# Desat1, Desaturase 1, isoform A, Drosophila melanogaster

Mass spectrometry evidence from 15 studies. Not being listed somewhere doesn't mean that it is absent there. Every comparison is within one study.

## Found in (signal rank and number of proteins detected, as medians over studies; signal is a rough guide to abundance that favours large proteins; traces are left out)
  S2R+ cells  no. 860 of 4200 (1 study)
  larva  no. 970 of 5100 (2 studies, 500 to 1400)
  whole body  no. 800 of 3100 (3 studies, 340 to 820)
  prepupa  no. 1300 of 6900 (1 study)
  head  no. 1500 of 5300 (3 studies, 410 to 1600)
  midgut  no. 1200 of 2400 (1 study)
  testis  no. 3800 of 5700 (1 study)

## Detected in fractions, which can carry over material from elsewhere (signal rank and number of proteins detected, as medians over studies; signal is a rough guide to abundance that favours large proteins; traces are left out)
  Kc167 cells, nucleus  no. 200 of 3600 (1 study)
  L2-4 cells, final pellet  no. 570 of 3300 (1 study)
  L2-4 cells, membranes  no. 690 of 3900 (1 study)
  S2 cells, lipid droplets  no. 780 of 4100 (1 study)
  L2-4 cells, soluble nuclear extract  no. 920 of 3800 (1 study)

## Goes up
  fat body of third instar Drosophila melanogaster larvae | POLγ exonuclease-deficient mtDNA mutator vs tamas wild-type control | 2.9x (n=4)

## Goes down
  dissected guts of adult male Drosophila melanogaster | P. entomophila infection (6 h) vs uninfected | 2x (n=5)
  dissected guts of adult male Drosophila melanogaster | P. entomophila infection (16 h) vs uninfected | 2.9x (n=5)
  dissected guts of adult female Drosophila melanogaster | P. entomophila infection (16 h) vs uninfected | 4.3x (n=5)
  midguts of w1118 Drosophila melanogaster animals | 0 h RPF vs -4 h RPF | quantified only in -4 h RPF (n=4)

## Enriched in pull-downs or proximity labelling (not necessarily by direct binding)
  anti-FLAG pull-downs from Drosophila melanogaster OSCs expressing Shu-FLAG vs anti-FLAG pull-downs from Drosophila melanogaster OSCs expressing luciferase-FLAG | Shu-FLAG pull-down vs luciferase-FLAG pull-down | 2.1x (n=3)